Proteins of cells isolated from the femur of naive mice (rows 1–249 of 6234)

Mice were perfused with saline. Each femur was cleaned of muscle, its marrow was flushed out, and the remaining bone was cut up and added to the cells. The femur serves as a reference long bone against which skull marrow is compared.

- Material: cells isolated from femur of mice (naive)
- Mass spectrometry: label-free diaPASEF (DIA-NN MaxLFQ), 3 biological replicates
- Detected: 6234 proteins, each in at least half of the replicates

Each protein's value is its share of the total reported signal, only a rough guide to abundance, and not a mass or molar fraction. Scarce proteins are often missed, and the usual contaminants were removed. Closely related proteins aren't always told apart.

- Hbb-bs, Beta-globin | 41000 ppm
- H2bc1/H2bc21, Histone H2B type 1-A | 39000 ppm
- Ngp, Neutrophilic granule protein | 22000 ppm
- Hba, Hemoglobin subunit alpha | 20000 ppm
- H3-5/H3c1/H3c2/…, Histone H3.3C | 17000 ppm
- H4c1, Histone H4 | 12000 ppm
- Actb/Actg1, Actin, cytoplasmic 1 | 9400 ppm
- S100a9, Protein S100-A9 | 8000 ppm
- H2bc9/H2bc4, Histone H2B type 1-H | 7800 ppm
- Alb, Albumin | 7600 ppm
- Hbb-b1, Hemoglobin subunit beta-1 | 6900 ppm
- Chil3, Chitinase-like protein 3 | 6900 ppm
- H1-2/H1-4/H1-1/…, Histone H1.2 | 6800 ppm
- H1-5, Histone H1.5 | 6200 ppm
- Rps27a, Ubiquitin-ribosomal protein eS31 fusion protein | 5500 ppm
- Cfl1, Cofilin-1 | 5300 ppm
- Ca2, Carbonic anhydrase 2 | 4400 ppm
- Ppia, Peptidyl-prolyl cis-trans isomerase A | 4400 ppm
- Atp5if1, ATPase inhibitor, mitochondrial | 4100 ppm
- Ltf, Lactotransferrin | 4000 ppm
- Hspa8, Heat shock cognate 71 kDa protein | 3900 ppm
- Vim, Vimentin | 3900 ppm
- Tuba1a, Tubulin alpha-1A chain | 3900 ppm
- Calr, Calreticulin | 3700 ppm
- Myh9, Myosin-9 | 3600 ppm
- Hspe1, 10 kDa heat shock protein, mitochondrial | 3500 ppm
- H2ac20/H2aj, Histone H2A type 2-C | 3400 ppm
- Hnrnpa2b1, Heterogeneous nuclear ribonucleoproteins A2/B1 | 3400 ppm
- Calm1/Calm2/Calm3, Calmodulin-1 | 3400 ppm
- Sod1, Superoxide dismutase [Cu-Zn] | 3300 ppm
- H1-4, Histone H1.4 | 3300 ppm
- Ahsp, Alpha-hemoglobin-stabilizing protein | 3300 ppm
- Ftl1, Ferritin light chain 1 | 3200 ppm
- Anxa1, Annexin A1 | 3200 ppm
- Prdx2, Peroxiredoxin-2 | 3100 ppm
- H2bc21, Histone H2B type 2-E | 3100 ppm
- Hmgb2, High mobility group protein B2 | 2900 ppm
- Ahsg, Alpha-2-HS-glycoprotein | 2700 ppm
- Cotl1, Coactosin-like protein | 2700 ppm
- Pkm, Pyruvate kinase PKM | 2700 ppm
- Prdx5, Peroxiredoxin-5, mitochondrial | 2700 ppm
- Txn, Thioredoxin | 2600 ppm
- Atp5f1b, ATP synthase F(1) complex catalytic subunit beta, mitochondrial | 2500 ppm
- Tkt, Transketolase | 2500 ppm
- Coro1a, Coronin-1A | 2500 ppm
- Hmgb1, High mobility group protein B1 | 2400 ppm
- Ywhaz, 14-3-3 protein zeta/delta | 2400 ppm
- Pfn1, Profilin-1 | 2400 ppm
- Ca1, Carbonic anhydrase 1 | 2400 ppm
- Lcp1, Plastin-2 | 2400 ppm
- Pdia3, Protein disulfide-isomerase A3 | 2300 ppm
- Tpm3, Tropomyosin alpha-3 chain | 2300 ppm
- Myl6, Myosin light polypeptide 6 | 2300 ppm
- Blvrb, Flavin reductase (NADPH) | 2300 ppm
- Lcn2, Neutrophil gelatinase-associated lipocalin | 2300 ppm
- Slc39a8, Metal cation symporter ZIP8 | 2200 ppm
- Atp5f1a, ATP synthase F(1) complex subunit alpha, mitochondrial | 2200 ppm
- Ahnak, AHNAK nucleoprotein (desmoyokin) | 2100 ppm
- Eef1a1, Elongation factor 1-alpha 1 | 2100 ppm
- Myl12b, Myosin regulatory light chain 12B | 2000 ppm
- Hsp90b1, Endoplasmin | 2000 ppm
- Hsp90ab1, Heat shock protein HSP 90-beta | 2000 ppm
- Ncl, Nucleolin | 2000 ppm
- Rplp2, Large ribosomal subunit protein P2 | 2000 ppm
- Arhgdib, Rho GDP-dissociation inhibitor 2 | 1900 ppm
- Lmnb1, Lamin-B1 | 1900 ppm
- Lgals1, Galectin-1 | 1900 ppm
- Hnrnpk, Heterogeneous nuclear ribonucleoprotein K | 1900 ppm
- P4hb, Protein disulfide-isomerase | 1900 ppm
- Rps21, Small ribosomal subunit protein eS21 | 1900 ppm
- Fth1, Ferritin heavy chain | 1800 ppm
- Aldh2, Aldehyde dehydrogenase, mitochondrial | 1700 ppm
- Camp, Cathelicidin antimicrobial peptide | 1700 ppm
- Hspa5, Endoplasmic reticulum chaperone BiP | 1700 ppm
- Gapdh, Glyceraldehyde-3-phosphate dehydrogenase | 1700 ppm
- Eno1, Alpha-enolase | 1700 ppm
- S100a8, Protein S100-A8 | 1600 ppm
- Tax1bp1, Tax1-binding protein 1 homolog | 1600 ppm
- Mpo, Myeloperoxidase | 1600 ppm
- Flna, Filamin-A | 1600 ppm
- H2az1/H2az2, Histone H2A.Z | 1500 ppm
- Cd177, CD177 antigen | 1500 ppm
- Rac3/Rac1/Rac2, Ras-related C3 botulinum toxin substrate 3 | 1500 ppm
- Npm1, Nucleophosmin | 1500 ppm
- Hsp90aa1, Heat shock protein HSP 90-alpha | 1400 ppm
- Eif5a, Eukaryotic translation initiation factor 5A-1 | 1400 ppm
- Mdh1, Malate dehydrogenase, cytoplasmic | 1400 ppm
- Rps19, Small ribosomal subunit protein eS19 | 1400 ppm
- Prdx6, Peroxiredoxin-6 | 1400 ppm
- Hnrnpu, Heterogeneous nuclear ribonucleoprotein U | 1400 ppm
- Eef2, Elongation factor 2 | 1400 ppm
- Actg2/Acta1, Actin, gamma-enteric smooth muscle | 1400 ppm
- Hspd1, 60 kDa heat shock protein, mitochondrial | 1300 ppm
- Rps20, Small ribosomal subunit protein uS10 | 1300 ppm
- Anxa5, Annexin A5 | 1300 ppm
- Serpinb1a, Leukocyte elastase inhibitor A | 1300 ppm
- Cox5a, Cytochrome c oxidase subunit 5A, mitochondrial | 1300 ppm
- Rpl12, Large ribosomal subunit protein uL11 | 1300 ppm
- Apoa1, Apolipoprotein A-I | 1300 ppm
- S100a6, Protein S100-A6 | 1200 ppm
- Vcp, Transitional endoplasmic reticulum ATPase | 1200 ppm
- Bbs9, Protein PTHB1 | 1200 ppm
- Rap1a/Rap1b, Ras-related protein Rap-1A | 1200 ppm
- Sh3bgrl3, SH3 domain-binding glutamic acid-rich-like protein 3 | 1200 ppm
- Mif, Macrophage migration inhibitory factor | 1200 ppm
- Hp, Haptoglobin | 1200 ppm
- Prdx1, Peroxiredoxin-1 | 1200 ppm
- Itih2, Inter-alpha-trypsin inhibitor heavy chain H2 | 1200 ppm
- Prtn3, Myeloblastin | 1100 ppm
- Stmn1, Stathmin | 1100 ppm
- Rps18, Small ribosomal subunit protein uS13 | 1100 ppm
- Arpc3, Actin-related protein 2/3 complex subunit 3 | 1100 ppm
- Eppk1, Epiplakin | 1100 ppm
- Eef1d, Elongation factor 1-delta | 1100 ppm
- Aldoa, Fructose-bisphosphate aldolase A | 1100 ppm
- Ssr1, Translocon-associated protein subunit alpha | 1100 ppm
- Hnrnpab, Heterogeneous nuclear ribonucleoprotein A/B | 1100 ppm
- Ldha, L-lactate dehydrogenase A chain | 1100 ppm
- Cox6c, Cytochrome c oxidase subunit 6C | 1100 ppm
- Ctsb, Cathepsin B | 1100 ppm
- Hmcn1, Hemicentin-1 | 1100 ppm
- Tpi1, Triosephosphate isomerase | 1000 ppm
- Canx, Calnexin | 1000 ppm
- Fus, RNA-binding protein FUS | 1000 ppm
- Tuba4a, Tubulin alpha-4A chain | 1000 ppm
- Tnnc2, Troponin C, skeletal muscle | 1000 ppm
- Cox4i1, Cytochrome c oxidase subunit 4 isoform 1, mitochondrial | 1000 ppm
- Adgb, Androglobin | 1000 ppm
- Pcna, Proliferating cell nuclear antigen | 990 ppm
- Angptl1, Angiopoietin-related protein 1 | 990 ppm
- Hcls1, Hematopoietic lineage cell-specific protein | 980 ppm
- Tpm3-rs7, Tropomyosin 3, related sequence 7 | 970 ppm
- Tln1, Talin-1 | 970 ppm
- Itgb2, Integrin beta-2 | 960 ppm
- Pglyrp1, Peptidoglycan recognition protein 1 | 960 ppm
- Pgd, 6-phosphogluconate dehydrogenase, decarboxylating | 960 ppm
- Itgb5, Integrin beta-5 | 930 ppm
- Park7, Parkinson disease protein 7 homolog | 930 ppm
- Hnrnpa3, Heterogeneous nuclear ribonucleoprotein A3 | 930 ppm
- Anxa3, Annexin A3 | 920 ppm
- Ywhab, 14-3-3 protein beta/alpha | 920 ppm
- Gsn, Gelsolin | 910 ppm
- Abracl, Costars family protein ABRACL | 910 ppm
- Psme1, Proteasome activator complex subunit 1 | 900 ppm
- Srsf2, Serine/arginine-rich splicing factor 2 | 900 ppm
- Psap, Prosaposin | 890 ppm
- Clic1, Chloride intracellular channel protein 1 | 890 ppm
- Banf1, Barrier-to-autointegration factor | 880 ppm
- Msn, Moesin | 880 ppm
- Ran, GTP-binding nuclear protein Ran | 870 ppm
- Ddx5, Probable ATP-dependent RNA helicase DDX5 | 860 ppm
- Slc4a1, Band 3 anion transport protein | 860 ppm
- Stip1, Stress-induced-phosphoprotein 1 | 860 ppm
- Hnrnpd, Heterogeneous nuclear ribonucleoprotein D0 | 860 ppm
- Ppib, Peptidyl-prolyl cis-trans isomerase B | 850 ppm
- Rpl5, Large ribosomal subunit protein uL18 | 850 ppm
- Vps13c, Intermembrane lipid transfer protein VPS13C | 850 ppm
- Afg2a, ATPase family gene 2 protein homolog A | 840 ppm
- Mmp9, Matrix metalloproteinase-9 | 830 ppm
- Rps12, Small ribosomal subunit protein eS12 | 820 ppm
- Pgk1, Phosphoglycerate kinase 1 | 820 ppm
- Sfn, 14-3-3 protein sigma | 820 ppm
- Rpl19, Large ribosomal subunit protein eL19 | 820 ppm
- Lamp2, Lysosome-associated membrane glycoprotein 2 | 810 ppm
- Rplp0, Large ribosomal subunit protein uL10 | 810 ppm
- Cyb5a, Cytochrome b5 | 810 ppm
- Rps28, Small ribosomal subunit protein eS28 | 800 ppm
- Pcbp1, Poly(rC)-binding protein 1 | 800 ppm
- Gpi, Glucose-6-phosphate isomerase | 800 ppm
- Clta, Clathrin light chain A | 800 ppm
- Mmp8, Neutrophil collagenase | 800 ppm
- Rbbp4/Rbbp7, Histone-binding protein RBBP4 | 790 ppm
- Eef1b, Elongation factor 1-beta | 780 ppm
- Ube2v1/Ube2v2, Ubiquitin-conjugating enzyme E2 variant 1 | 770 ppm
- H2ax/H2ac21, Histone H2AX | 770 ppm
- Rps25, Small ribosomal subunit protein eS25 | 770 ppm
- C3, Complement C3 | 770 ppm
- Map1b, Microtubule-associated protein 1B | 770 ppm
- Flnc, Filamin-C | 760 ppm
- Ptma, Prothymosin alpha | 750 ppm
- Rac2, Ras-related C3 botulinum toxin substrate 2 | 750 ppm
- Set, Protein SET | 750 ppm
- Mug1, Murinoglobulin-1 | 750 ppm
- Lta4h, Leukotriene A-4 hydrolase | 740 ppm
- Ccdc50, Coiled-coil domain-containing protein 50 | 740 ppm
- Khsrp, Far upstream element-binding protein 2 | 730 ppm
- Ckap4, Cytoskeleton-associated protein 4 | 730 ppm
- Nup85, Nuclear pore complex protein Nup85 | 720 ppm
- Tuba3a/Tuba4a/Tuba8, Tubulin alpha-3 chain | 720 ppm
- Rpsa, Small ribosomal subunit protein uS2 | 720 ppm
- Taldo1, Transaldolase | 720 ppm
- Trap1, Heat shock protein 75 kDa, mitochondrial | 720 ppm
- Tppp, Tubulin polymerization-promoting protein | 710 ppm, found in 2 of 3
- Eea1, Early endosome antigen 1 | 710 ppm
- Rpl38, Large ribosomal subunit protein eL38 | 710 ppm
- Nme1/Nme2, Nucleoside diphosphate kinase A | 710 ppm
- Lbr, Delta(14)-sterol reductase LBR | 700 ppm
- Gstm1, Glutathione S-transferase Mu 1 | 690 ppm
- Bltp2, Bridge-like lipid transfer protein family member 2 | 690 ppm
- Hnrnpf, Heterogeneous nuclear ribonucleoprotein F | 690 ppm
- Mroh6, Maestro heat-like repeat family member 6 | 690 ppm
- Cmpk1, UMP-CMP kinase | 690 ppm
- Srsf1, Serine/arginine-rich splicing factor 1 | 690 ppm
- Atox1, Copper transport protein ATOX1 | 680 ppm
- Rab11b, Ras-related protein Rab-11B | 680 ppm
- Anxa2, Annexin A2 | 680 ppm
- Klhdc8a, Kelch domain-containing protein 8A | 670 ppm
- Actn4, Alpha-actinin-4 | 670 ppm
- Slc25a5, ADP/ATP translocase 2 | 660 ppm
- Elane, Neutrophil elastase | 660 ppm
- Pa2g4, Proliferation-associated protein 2G4 | 660 ppm
- Pabpc1, Polyadenylate-binding protein 1 | 660 ppm
- Rpl17, Large ribosomal subunit protein uL22 | 650 ppm
- Ywhae, 14-3-3 protein epsilon | 650 ppm
- G6pdx, Glucose-6-phosphate 1-dehydrogenase X | 650 ppm
- Tagln2, Transgelin-2 | 650 ppm
- Ttr, Transthyretin | 650 ppm
- Mdh2, Malate dehydrogenase, mitochondrial | 640 ppm
- Hint1, Adenosine 5'-monophosphoramidase HINT1 | 640 ppm
- Cyrib, CYFIP-related Rac1 interactor B | 640 ppm
- Cap1, Adenylyl cyclase-associated protein 1 | 640 ppm
- Acp1, Low molecular weight phosphotyrosine protein phosphatase | 640 ppm
- Dbi, Acyl-CoA-binding protein | 630 ppm
- Actbl2, Beta-actin-like protein 2 | 630 ppm
- Rps10, Small ribosomal subunit protein eS10 | 630 ppm
- Ube2n, Ubiquitin-conjugating enzyme E2 N | 630 ppm
- Sptbn2, Spectrin beta chain | 630 ppm, found in 2 of 3
- Rack1, Small ribosomal subunit protein RACK1 | 620 ppm
- Dpy30, Protein dpy-30 homolog | 620 ppm
- Cltc, Clathrin heavy chain 1 | 620 ppm
- Pebp1, Phosphatidylethanolamine-binding protein 1 | 620 ppm
- Serpinb1b/Serpinb1a, Leukocyte elastase inhibitor B | 620 ppm
- Nasp, Nuclear autoantigenic sperm protein | 620 ppm
- Magee2, MAGE family member E2 | 620 ppm
- Prdx3, Thioredoxin-dependent peroxide reductase, mitochondrial | 620 ppm
- Nectin4, Nectin-4 | 610 ppm
- Srsf3, Serine/arginine-rich splicing factor 3 | 610 ppm
- Ube2l3, Ubiquitin-conjugating enzyme E2 L3 | 610 ppm
- Gpx1, Glutathione peroxidase 1 | 610 ppm
- Wdr1, WD repeat-containing protein 1 | 610 ppm
- Ctse, Cathepsin E | 600 ppm
- Rps8, Small ribosomal subunit protein eS8 | 600 ppm
- Ddx39a/Ddx39b, ATP-dependent RNA helicase DDX39A | 600 ppm
- Ercc4, DNA repair endonuclease XPF | 590 ppm, found in 2 of 3
- Arpc5, Actin-related protein 2/3 complex subunit 5 | 590 ppm
- Sri, Sorcin | 590 ppm
- Tubb5, Tubulin beta-5 chain | 590 ppm
- Rhoc/Rhoa, Rho-related GTP-binding protein RhoC | 580 ppm
- Cd68, Macrosialin | 580 ppm

Haemoglobins, alpha-hemoglobin-stabilizing protein and carbonic anhydrase 2 point to developing red cells. Neutrophil proteins such as neutrophilic granule protein, S100-A9, chitinase-like protein 3 and lactotransferrin point to the granulocyte lineage, both major marrow populations.